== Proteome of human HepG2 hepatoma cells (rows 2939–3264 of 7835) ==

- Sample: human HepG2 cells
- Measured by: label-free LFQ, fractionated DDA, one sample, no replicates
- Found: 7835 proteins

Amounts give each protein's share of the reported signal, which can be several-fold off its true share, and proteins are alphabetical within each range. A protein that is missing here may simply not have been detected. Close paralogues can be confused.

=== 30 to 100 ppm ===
- A0A1W2PRB8 – Cofactor required for Sp1 transcriptional activation subunit 6
- AACS – Acetoacetyl-CoA synthetase
- ABCD1 – ATP-binding cassette sub-family D member 1
- ABLIM1
- AGFG2 – Arf-GAP domain and FG repeat-containing protein 2
- AGPAT5 – 1-acyl-sn-glycerol-3-phosphate acyltransferase epsilon
- ANKRD17 – Ankyrin repeat domain-containing protein 17
- ANO6 – Anoctamin-6
- ANXA3 – Annexin A3
- APOL2 – Apolipoprotein L2
- ARFGEF1 – Brefeldin A-inhibited guanine nucleotide-exchange protein 1
- ARFIP1 – Arfaptin-1
- ARHGAP12 – Rho GTPase-activating protein 12
- ARHGAP5 – Rho GTPase-activating protein 5
- ARHGEF7 – Rho guanine nucleotide exchange factor 7
- ARID1B – AT-rich interactive domain-containing protein 1B
- ARL3 – ADP-ribosylation factor-like protein 3
- ARMCX3 – Armadillo repeat-containing X-linked protein 3
- ASF1A – Histone chaperone ASF1A
- ASMTL – Probable bifunctional dTTP/UTP pyrophosphatase/methyltransferase protein
- ATAD2 – ATPase family AAA domain-containing protein 2
- ATG5 – Autophagy protein 5
- ATP2B4 – Plasma membrane calcium-transporting ATPase 4
- BAIAP2 – BAR/IMD domain-containing adapter protein 2
- BCS1L – Mitochondrial chaperone BCS1
- CAP2 – Adenylyl cyclase-associated protein 2
- CCDC12 – Coiled-coil domain-containing protein 12
- CCDC43 – Coiled-coil domain-containing protein 43
- CCNK – Cyclin-K
- CD63 – CD63 antigen
- CDC40 – Pre-mRNA-processing factor 17
- CEP170 – Centrosomal protein of 170 kDa
- CFAP20 – Cilia- and flagella-associated protein 20
- CFDP1 – Craniofacial development protein 1
- CHCHD4 – Mitochondrial intermembrane space import and assembly protein 40
- CHMP6 – Charged multivesicular body protein 6
- CHP1 – Calcineurin B homologous protein 1
- CLIP2 – CAP-Gly domain-containing linker protein 2
- CLU – Clusterin
- CLYBL – Citramalyl-CoA lyase, mitochondrial
- CMAS – N-acylneuraminate cytidylyltransferase
- CNNM3 – Metal transporter CNNM3
- COA4 – Cytochrome c oxidase assembly factor 4 homolog, mitochondrial
- CORO1A – Coronin-1A
- CRYBG1 – Beta/gamma crystallin domain-containing protein 1
- CSRP1 – Cysteine and glycine-rich protein 1
- CTNNBIP1 – Beta-catenin-interacting protein 1
- DAPK3 – Death-associated protein kinase 3
- DCAF11 – DDB1- and CUL4-associated factor 11
- DCAF7 – DDB1- and CUL4-associated factor 7
- DCK – Deoxycytidine kinase
- DCTN3 – Dynactin subunit 3
- DCUN1D1 – DCN1-like protein 1
- DDX28 – Probable ATP-dependent RNA helicase DDX28
- DDX31 – ATP-dependent DNA helicase DDX31
- DDX51 – ATP-dependent RNA helicase DDX51
- DECR2 – Peroxisomal 2,4-dienoyl-CoA reductase [(3E)-enoyl-CoA-producing]
- DERL1 – Derlin-1
- DHRS3 – Short-chain dehydrogenase/reductase 3
- DHX57 – Putative ATP-dependent RNA helicase DHX57
- DIAPH2 – Protein diaphanous homolog 2
- DIP2B – Disco-interacting protein 2 homolog B
- DKFZp667P103 – Splicing regulatory glutamine/lysine-rich protein 1
- DKFZp779M0311 – Uncharacterized protein DKFZp779M0311
- DMTN – Dematin
- DPAGT1 – UDP-N-acetylglucosamine--dolichyl-phosphate N-acetylglucosaminephosphotransferase
- DPF2 – Zinc finger protein ubi-d4
- DUS3L – tRNA-dihydrouridine(47) synthase [NAD(P)(+)]-like
- EFL1 – Elongation factor-like GTPase 1
- EGFR – Epidermal growth factor receptor
- EHD2 – EH domain-containing protein 2
- ELMOD2 – ELMO domain-containing protein 2
- ELP2 – Elongator complex protein 2
- ENOPH1 – Enolase-phosphatase E1
- EXOC5 – Exocyst complex component 5
- EXOSC5 – Exosome complex component RRP46
- FAF1 – FAS-associated factor 1
- FAM8A1 – Protein FAM8A1
- FHOD1 – FH1/FH2 domain-containing protein 1
- FNBP4 – Formin-binding protein 4
- GATB – Glutamyl-tRNA(Gln) amidotransferase subunit B, mitochondrial
- GDAP1 – Ganglioside-induced differentiation-associated protein 1
- GET4 – Golgi to ER traffic protein 4 homolog
- GGA2 – ADP-ribosylation factor-binding protein GGA2
- GGPS1 – Geranylgeranyl pyrophosphate synthase
- GHDC – GH3 domain-containing protein
- GHITM – Growth hormone-inducible transmembrane protein
- GIPC1 – PDZ domain-containing protein GIPC1
- GLYR1 – Cytokine-like nuclear factor N-PAC
- GNG5 – Guanine nucleotide-binding protein G(I)/G(S)/G(O) subunit gamma-5
- GPX1 – Glutathione peroxidase 1
- GSDME – Gasdermin-E
- GTF2E1 – General transcription factor IIE subunit 1
- GUK1 – Guanylate kinase
- HDAC4 – Histone deacetylase 4
- HDDC2 – 5'-deoxynucleotidase HDDC2
- HKDC1 – Hexokinase HKDC1
- HNF4A – Hepatocyte nuclear factor 4-alpha
- HSD17B7 – 3-keto-steroid reductase/17-beta-hydroxysteroid dehydrogenase 7
- HSPA13 – Heat shock 70 kDa protein 13
- HSPA14 – Heat shock 70 kDa protein 14
- INTS13 – Integrator complex subunit 13
- INTS3 – Integrator complex subunit 3
- ITPR1 – Inositol 1,4,5-trisphosphate receptor
- ITSN2 – Intersectin-2
- KANK1 – KN motif and ankyrin repeat domain-containing protein 1
- KIAA0319L – Dyslexia-associated protein KIAA0319-like protein
- KIAA0415 – KIAA0415 gene product
- KIF21A – Kinesin-like protein KIF21A
- KPNA6 – Importin subunit alpha-7
- KRT2 – Keratin, type II cytoskeletal 2 epidermal
- LAMTOR1 – Ragulator complex protein LAMTOR1
- LAMTOR3 – Ragulator complex protein LAMTOR3
- LANCL2 – LanC-like protein 2
- LARP4B – La-related protein 4B
- LGMN – Legumain
- LIMS1 – LIM and senescent cell antigen-like-containing domain protein 1
- LLGL1 – Lethal(2) giant larvae protein homolog 1
- LPCAT2 – Lysophosphatidylcholine acyltransferase 2
- LRRC1 – Leucine-rich repeat-containing protein 1
- LSG1 – Large subunit GTPase 1 homolog
- MACROD1 – ADP-ribose glycohydrolase MACROD1
- MAGED2 – Melanoma-associated antigen D2
- MAK16 – Protein MAK16 homolog
- MARK2 – Serine/threonine-protein kinase MARK2
- MBLAC2 – Acyl-coenzyme A thioesterase MBLAC2
- MCM3AP – Germinal-center associated nuclear protein
- MECP2 – Methyl-CpG-binding protein 2
- MED1 – Mediator of RNA polymerase II transcription subunit 1
- MEPCE – 7SK snRNA methylphosphate capping enzyme
- METTL13 – eEF1A lysine and N-terminal methyltransferase
- MKKS – Alternative protein MKKS
- MORC2 – ATPase MORC2
- MPP7 – MAGUK p55 subfamily member 7
- MPZL1 – Myelin protein zero-like protein 1
- MRPL57 – Large ribosomal subunit protein mL63
- MRPS12 – Small ribosomal subunit protein uS12m
- MT-ND5 – NADH-ubiquinone oxidoreductase chain 5
- MTCH1 – Mitochondrial carrier homolog 1
- MTIF2 – Translation initiation factor IF-2, mitochondrial
- NCBP3 – Nuclear cap-binding protein subunit 3
- NCK1 – SH2/SH3 adapter protein NCK1
- NDC1 – Nucleoporin NDC1
- NDRG2 – Protein NDRG2
- NDUFAF1 – Complex I intermediate-associated protein 30, mitochondrial
- NFU1 – NFU1 iron-sulfur cluster scaffold homolog, mitochondrial
- NIPBL – Nipped-B-like protein
- NMD3 – 60S ribosomal export protein NMD3
- NOA1 – Nitric oxide-associated protein 1
- NOL8 – Nucleolar protein 8
- NRBP1 – Nuclear receptor-binding protein
- NT5C3 – 5-nucleotidase
- NT5DC2 – 5'-nucleotidase domain-containing protein 2
- NTMT1 – N-terminal Xaa-Pro-Lys N-methyltransferase 1
- NUMB – Protein numb homolog
- NXN – Nucleoredoxin
- ODR4 – Protein odr-4 homolog
- ORC4 – Origin recognition complex subunit 4
- ORM1 – Alpha-1-acid glycoprotein 1
- OSBPL9 – Oxysterol-binding protein-related protein 9
- OSGEP – tRNA N6-adenosine threonylcarbamoyltransferase
- PAK4 – Serine/threonine-protein kinase PAK 4
- PANK4 – 4'-phosphopantetheine phosphatase
- PBXIP1 – Pre-B-cell leukemia transcription factor-interacting protein 1
- PCID2 – PCI domain-containing protein 2
- PDCL3 – Phosducin-like protein 3
- PEX11B – Peroxisomal membrane protein 11B
- PEX14 – Peroxisomal membrane protein PEX14
- PIK3C2A – Phosphatidylinositol 4-phosphate 3-kinase C2 domain-containing subunit alpha
- PISD – Phosphatidylserine decarboxylase proenzyme, mitochondrial
- PLCH1 – 1-phosphatidylinositol 4,5-bisphosphate phosphodiesterase eta-1
- PLD3 – 5'-3' exonuclease PLD3
- POFUT2 – GDP-fucose protein O-fucosyltransferase 2
- POGZ – Pogo transposable element with ZNF domain
- POLR1D – DNA-directed RNA polymerases I and III subunit RPAC2
- POLR1E – DNA-directed RNA polymerase I subunit RPA49
- POLR3E – DNA-directed RNA polymerase III subunit RPC5
- PPIE – Peptidyl-prolyl cis-trans isomerase E
- PPOX – Protoporphyrinogen oxidase
- PPP1R10 – Serine/threonine-protein phosphatase 1 regulatory subunit 10
- PPP1R2 – PPP1R2 protein
- PPP6R1 – Serine/threonine-protein phosphatase 6 regulatory subunit 1
- PRPSAP1 – Phosphoribosyl pyrophosphate synthase-associated protein 1
- PSMG1 – Proteasome assembly chaperone 1
- PTBP3 – Polypyrimidine tract-binding protein 3
- PURA – Transcriptional activator protein Pur-alpha
- QTRT1 – Queuine tRNA-ribosyltransferase catalytic subunit 1
- RALGAPA1 – Ral GTPase-activating protein subunit alpha-1
- RAP2C – Ras-related protein Rap-2c
- RBM42 – RNA-binding protein 42
- RCOR1 – REST corepressor 1
- RELCH – RAB11-binding protein RELCH
- REXO4 – RNA exonuclease 4
- RHEB – GTP-binding protein Rheb
- RHOB – Rho-related GTP-binding protein RhoB
- RIC8A – Chaperone Ric-8A
- RIOX1 – Ribosomal oxygenase 1
- ROBO1 – Roundabout homolog 1
- RPL26L1 – Ribosomal protein uL24-like
- RRM1 – Ribonucleoside-diphosphate reductase large subunit
- RSL24D1 – Probable ribosome biogenesis protein RLP24
- RTN3 – Reticulon-3
- SAP30BP – SAP30-binding protein
- SCAMP1 – Secretory carrier-associated membrane protein 1
- SDC2 – Syndecan-2
- SDE2 – Splicing regulator SDE2
- SDF2 – Stromal cell-derived factor 2
- SEH1L – Nucleoporin SEH1
- SETD1A – Histone-lysine N-methyltransferase SETD1A
- SFSWAP – Splicing factor, suppressor of white-apricot homolog
- SIRT5 – NAD-dependent protein deacylase sirtuin-5, mitochondrial
- SLC25A12 – Electrogenic aspartate/glutamate antiporter SLC25A12, mitochondrial
- SLC25A26 – Mitochondrial S-adenosylmethionine carrier protein
- SLC30A1 – Proton-coupled zinc antiporter SLC30A1
- SLC35B2 – Adenosine 3'-phospho 5'-phosphosulfate transporter 1
- SLC39A10 – Zinc transporter ZIP10
- SLC7A2 – Cationic amino acid transporter 2
- SMC5 – Structural maintenance of chromosomes protein 5
- SMN1 – Survival motor neuron protein
- SNTB2 – Beta-2-syntrophin
- SPECC1L – Cytospin-A
- SPG7 – Mitochondrial inner membrane m-AAA protease component paraplegin
- SPOUT1 – 28S rRNA (uridine-N(3))-methyltransferase
- SPRYD4 – SPRY domain-containing protein 4
- SRP19 – Signal recognition particle 19 kDa protein
- SRXN1 – Sulfiredoxin-1
- SUOX – Sulfite oxidase, mitochondrial
- SYVN1 – E3 ubiquitin-protein ligase synoviolin
- TAMM41 – Phosphatidate cytidylyltransferase, mitochondrial
- TBC1D15 – TBC1 domain family member 15
- TBC1D23 – TBC1 domain family member 23
- TBCC – Tubulin-specific chaperone C
- TBK1 – Serine/threonine-protein kinase TBK1
- TCEA3 – Transcription elongation factor A protein 3
- THEM6 – Protein THEM6
- TIMM10 – Mitochondrial import inner membrane translocase subunit Tim10
- TMEM11 – Transmembrane protein 11, mitochondrial
- TMEM87A – Transmembrane protein 87A
- TOM1 – Target of Myb1 membrane trafficking protein
- TRAF2 – TNF receptor-associated factor 2
- TRIM24 – Transcription intermediary factor 1-alpha
- TSSC4 – U5 small nuclear ribonucleoprotein TSSC4
- UAP1L1 – UDP-N-acetylhexosamine pyrophosphorylase-like protein 1
- UBR2 – E3 ubiquitin-protein ligase UBR2
- URB2 – Unhealthy ribosome biogenesis protein 2 homolog
- USP47 – Ubiquitin carboxyl-terminal hydrolase 47
- VPS25 – Vacuolar protein-sorting-associated protein 25
- VPS33A – Vacuolar protein sorting-associated protein 33A
- VPS36 – Vacuolar protein-sorting-associated protein 36
- VPS45 – Vacuolar protein sorting-associated protein 45
- VPS4A – Vacuolar protein sorting-associated protein 4A
- WASF2 – Actin-binding protein WASF2
- WDHD1 – WD repeat and HMG-box DNA-binding protein 1
- WDR26 – WD repeat-containing protein 26
- WDR48 – WD repeat-containing protein 48
- WNK1 – Serine/threonine-protein kinase WNK1
- WTAP – Pre-mRNA-splicing regulator WTAP
- ZFPL1 – Zinc finger protein-like 1
- ZNF598 – E3 ubiquitin-protein ligase ZNF598

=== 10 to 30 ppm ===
- APIP – Methylthioribulose-1-phosphate dehydratase
- ATOX1 – Copper transport protein ATOX1
- ATRX – Transcriptional regulator ATRX
- BOLA3 – BolA-like protein 3
- CAMK2G – calcium/calmodulin-dependent protein kinase
- CBFB
- CC2D1A – Coiled-coil and C2 domain-containing protein 1A
- CCDC124 – Coiled-coil domain-containing protein 124
- CD46 – Membrane cofactor protein
- CDC42BPB – Serine/threonine-protein kinase MRCK beta
- CEP43 – Centrosomal protein 43
- COX11 – Cytochrome c oxidase assembly protein COX11, mitochondrial
- CSTA – Cystatin-A
- DBR1 – Lariat debranching enzyme
- EIF2D – Eukaryotic translation initiation factor 2D
- ERCC2 – General transcription and DNA repair factor IIH helicase subunit XPD
- ERG28 – Ergosterol biosynthetic protein 28 homolog
- FNBP1L – Formin-binding protein 1-like
- GABPA – GA-binding protein alpha chain
- GPATCH8 – G patch domain-containing protein 8
- GSTP1 – Glutathione S-transferase P
- HMG20A – High mobility group protein 20A
- ISOC2 – Isochorismatase domain-containing protein 2
- KIAA1210 – Acrosomal protein KIAA1210
- LARP4 – La-related protein 4
- LDLR – Low-density lipoprotein receptor
- LPCAT3 – Lysophospholipid acyltransferase 5
- MAN1B1 – Endoplasmic reticulum mannosyl-oligosaccharide 1,2-alpha-mannosidase
- MAN2C1 – Alpha-mannosidase 2C1
- MFN2 – Mitofusin-2
- MON2 – Protein MON2 homolog
- MRPS33 – Small ribosomal subunit protein mS33
- MYEF2 – Myelin expression factor 2
- MYLK – Myosin light chain kinase, smooth muscle
- MYO1E – Unconventional myosin-Ie
- NAGLU – Alpha-N-acetylglucosaminidase
- NBN – Nibrin
- NDE1 – Nuclear distribution protein nudE homolog 1
- NDUFAF3 – NADH dehydrogenase [ubiquinone] 1 alpha subcomplex assembly factor 3
- NDUFB7 – NADH dehydrogenase [ubiquinone] 1 beta subcomplex subunit 7
- NUBP2 – Cytosolic Fe-S cluster assembly factor NUBP2
- PEA15 – Astrocytic phosphoprotein PEA-15
- PLCB1 – 1-phosphatidylinositol 4,5-bisphosphate phosphodiesterase beta-1
- PPL – Periplakin
- PTRH2 – Peptidyl-tRNA hydrolase 2, mitochondrial
- PUM2 – Pumilio homolog 2
- PXN – Paxillin
- RBBP6 – E3 ubiquitin-protein ligase RBBP6
- RPTOR – Regulatory-associated protein of mTOR
- RUFY1 – RUN and FYVE domain-containing protein 1
- SCAF11 – Protein SCAF11
- SERINC1 – Serine incorporator 1
- SLC25A20 – Mitochondrial carnitine/acylcarnitine carrier protein
- SLC33A1 – Acetyl-coenzyme A transporter 1
- SMAD4 – Mothers against decapentaplegic homolog 4
- SMG8 – Nonsense-mediated mRNA decay factor SMG8
- TACC2 – Transforming acidic coiled-coil containing protein 2
- TIGAR – Fructose-2,6-bisphosphatase TIGAR
- TIMM21 – Mitochondrial import inner membrane translocase subunit Tim21
- TIMMDC1 – Complex I assembly factor TIMMDC1, mitochondrial
- TMT1B – Thiol S-methyltransferase TMT1B
- TRIP13 – Pachytene checkpoint protein 2 homolog
- TRMT61A – tRNA (adenine(58)-N(1))-methyltransferase catalytic subunit TRMT61A
- USP36 – Ubiquitin carboxyl-terminal hydrolase 36
- WDR70 – WD repeat-containing protein 70
- YIF1A – Protein YIF1A
- YTHDC1 – YTH domain-containing protein 1